Ak2 Adenylate kinase 2, Drosophila melanogaster

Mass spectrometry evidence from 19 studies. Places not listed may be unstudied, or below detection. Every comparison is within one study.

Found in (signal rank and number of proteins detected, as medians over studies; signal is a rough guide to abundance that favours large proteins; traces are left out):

* flight muscle	no. 210 of 2200 (1 study)
* larva	no. 380 of 5100 (2 studies, 290 to 480)
* S2R+ cells	no. 380 of 4200 (1 study)
* prepupa	no. 510 of 6900 (1 study)
* head	no. 480 of 4600 (4 studies, 260 to 700)
* whole body	no. 410 of 3100 (3 studies, 330 to 490)
* midgut	no. 340 of 1400 (3 studies, 320 to 400)
* testis	no. 730 of 5700 (1 study)
* embryo	no. 420 of 1600 (1 study)
* trachea	no. 380 of 700 (1 study)
* S2 cells	no. 640 of 1400 (1 study)
* S2 cells (Drosophila melanogaster with Cricket paralysis virus)	no. 650 of 1400 (1 study)
* preblastoderm embryo extract	no. 1500 of 2500 (1 study)

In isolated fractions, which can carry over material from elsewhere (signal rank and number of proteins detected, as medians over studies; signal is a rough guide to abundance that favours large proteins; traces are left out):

* L2-4 cells, membranes	no. 190 of 3900 (1 study)
* L2-4 cells, cytoplasm	no. 220 of 3300 (1 study)
* L2-4 cells, soluble nuclear extract	no. 270 of 3800 (1 study)
* L2-4 cells, chromatin	no. 500 of 3400 (1 study)
* L2-4 cells, final pellet	no. 840 of 3300 (1 study)
* S2 cells, lipid droplets	no. 950 of 4100 (1 study)